MEF2A, Myocyte-specific enhancer factor 2A in Homo sapiens [Q02078]

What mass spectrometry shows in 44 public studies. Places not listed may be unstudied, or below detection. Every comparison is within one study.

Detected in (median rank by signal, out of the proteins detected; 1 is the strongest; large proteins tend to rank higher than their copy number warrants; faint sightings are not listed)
- PSN1 cells | #2000 of 8900 (1 study)
- iPSC-derived cardiomyocytes | #2800 of 6000 (3 studies, 2100 to 7400)
- iPSC-derived retinal pigment epithelium | #3200 of 7600 (1 study)
- SEM cells | #3400 of 8100 (1 study)
- MelJuSo cells | #3500 of 6700 (1 study)
- head and neck squamous cell carcinoma tumor | #4500 of 9200 (1 study)
- Merkel cell carcinoma xenograft tumor (Homo sapiens with Mus musculus) | #5100 of 11000 (1 study)
- leukemic stem/progenitor cells | #4400 of 7800 (1 study)
- OCI-Ly1 cells | #4400 of 7900 (1 study)
- OPM-2 cells | #4600 of 8100 (1 study)
- mobilized peripheral blood CD34+ cells | #4700 of 8300 (1 study)
- HMy2.C1R cells | #4600 of 7700 (1 study)
- LP-1 cells | #4800 of 8100 (1 study)
- Jurkat cells | #4800 of 7600 (2 studies, 4500 to 5200)
- HEK293T cells | #5100 of 8000 (4 studies, 3200 to 6600)
- PC-3 cells | #5500 of 9000 (1 study)
- A2780 cells | #5100 of 7300 (1 study)
- HEK293 cells | #5900 of 9200 (3 studies, 3400 to 6000)
- prostate cancer cells | #6300 of 9600 (1 study)
- lymphoma cell lines | #6400 of 9100 (1 study)

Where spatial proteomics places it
- nucleus | NCI-H1568 cells, NCI-H1975 cells, NCI-H2009 cells, NCI-H727 cells

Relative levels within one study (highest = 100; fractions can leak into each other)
- CAL-51 cells 100, HCC1143 cells 86, MCF7 cells 70, SUM149PT cells 66, down to MDA-MB-157 cells 39
- ALL-PO cells 100, COG-LL-394h cells 100, MHH-CALL-2 cells 96, COG-LL-319h cells 84, down to TALL-104 cells 25
- ALL-PO cells 100, COG-LL-394h cells 79, COG-LL-402h cells 71, COG-LL-319h cells 67, down to MOLT-14 cells 24

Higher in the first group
- COX6B1 knockout vs wild type, in human HEK293 cells: 1.8-fold (n=3)
- ATP5F1B knockout vs wild type, in human HEK293 cells: 1.7-fold (n=3)
- day 1 vs day 0 of neuronal differentiation, in H9 human embryonic stem cells differentiating into induced neurons by NGN2 induction: 1.6-fold (n=2)
- day 2 vs day 0 of neuronal differentiation, in H9 human embryonic stem cells differentiating into induced neurons by NGN2 induction: 1.9-fold (n=2)
- day 4 vs day 0 of neuronal differentiation, in H9 human embryonic stem cells differentiating into induced neurons by NGN2 induction: 2.8-fold (n=2)
- day 6 vs day 0 of neuronal differentiation, in H9 human embryonic stem cells differentiating into induced neurons by NGN2 induction: 3-fold (n=2); this study has 3 more such comparisons
- FAM134C-GFP rescue vs double knockout without rescue, in human H9 embryonic stem cell-derived induced neurons at day 12 of differentiation: 1.4-fold (n=3)
- co-culture with neural progenitor cells vs spheroids alone, in human MCF-7 breast cancer cells FACS-sorted from 3D spheroids: 1.4-fold (n=4)
- laminar shear stress vs static, in human umbilical vein endothelial cells (HUVEC) cultured under flow or static conditions: 1.8-fold (n=4)

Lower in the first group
- EBV infection (14 days) vs uninfected, in primary B cells isolated from human peripheral blood and cultured: 1.4-fold (n=3)
- Inflachromene (5 days) vs untreated, in proliferative early-passage human IMR90 lung fibroblasts: 2.7-fold (n=3)
- DMAG-17 (3 days) vs untreated, in proliferative early-passage human IMR90 lung fibroblasts: 2.5-fold (n=3)
- ATG12 knockout vs wild type, in human H9 embryonic stem cell-derived induced neurons at day 20 of differentiation: 1.6-fold (n=4)

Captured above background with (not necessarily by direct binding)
- GlcNAz labeling vs no GlcNAz, in GlcNAz click-chemistry pull-downs from human HEK293T cells: 4.9-fold (n=3)
- C/EBPα p42-BirA vs BirA alone, in neutravidin pull-downs of biotinylated proteins from human NB4 cells expressing BirA ligase: 7.5-fold (n=8)
- C/EBPα p30-BirA vs BirA alone, in neutravidin pull-downs of biotinylated proteins from human NB4 cells expressing BirA ligase: 5.2-fold (n=4)
- MCL1 pull-down vs control IgG, in control siRNA cells, in immunoprecipitates from human U2OS cells: quantified only in MCL1 IP, control siRNA (n=3)
- MCL1 pull-down vs control IgG, in HUWE1 siRNA cells, in immunoprecipitates from human U2OS cells: quantified only in MCL1 IP, HUWE1 knockdown (n=3)

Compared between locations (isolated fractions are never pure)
- nucleus vs cytosol, in human neural stem cells: 1.5-fold lower (n=4)

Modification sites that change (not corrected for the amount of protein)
- K498 acetylation (Q02078): HDAC3 knockout with catalytically inactive HDAC3 vs wild type, in human HAP1 cells: 1.8-fold lower (n=3)
- S235 phosphorylation (Q02078): 10% serum (10 min) vs untreated, in human BT-474 cells: 1.6-fold lower (n=4)
- S235 phosphorylation (Q02078): nifedipine vs DMSO control, in human cardiac organoids derived from pluripotent stem cells in culture: 1.8-fold higher (n=4)
- S235 phosphorylation (Q02078): 10% serum (10 min) vs untreated, in human cardiac myocytes (HCM) in culture: 4.7-fold lower (n=4)
- S235 phosphorylation (Q02078): 10% serum (10 min) vs untreated, in human DLD-1 cells: 1.7-fold lower (n=4)
- S235 phosphorylation (Q02078): 10% serum (10 min) vs untreated, in human HaCaT cells: 3.6-fold lower (n=4)
- S235 phosphorylation (Q02078): 10% serum (10 min) vs untreated, in human ML-1 cells: 3.3-fold lower (n=4)
- S255 phosphorylation (Q02078): CT45 siRNA vs control siRNA, carboplatin, in human 59M ovarian cancer cells: quantified only in siCtrl carboplatin (n=4)
- S408 phosphorylation (Q02078): 8 days vs 0 min of differentiation, in human pluripotent stem cells differentiating into cerebral organoids: 1.6-fold higher (n=4)
- S479 phosphorylation (Q02078): 10% serum (10 min) vs untreated, in human cardiac myocytes (HCM) in culture: 6.3-fold higher (n=4)
- S479 phosphorylation (Q02078): 10% serum (10 min) vs untreated, in human HaCaT cells: 2.9-fold higher (n=4)
- S494 phosphorylation (Q02078): 10% serum (10 min) vs untreated, in human DLD-1 cells: 2.1-fold higher (n=4)
- S98 phosphorylation (Q02078): 10% serum (10 min) vs untreated, in human cardiac myocytes (HCM) in culture: 14-fold lower (n=4)
- T108 phosphorylation (Q02078): DYRK1A(WT)-SFB overexpression vs parental, in human RPE-1 retinal pigment epithelial cells: 1.6-fold lower (n=4)
- T415 phosphorylation (Q02078): 10% serum (10 min) vs untreated, in human HepG2 cells: 81-fold lower (n=4)
- T415 phosphorylation (Q02078): 10% serum (10 min) vs untreated, in human ML-1 cells: 2.3-fold lower (n=4)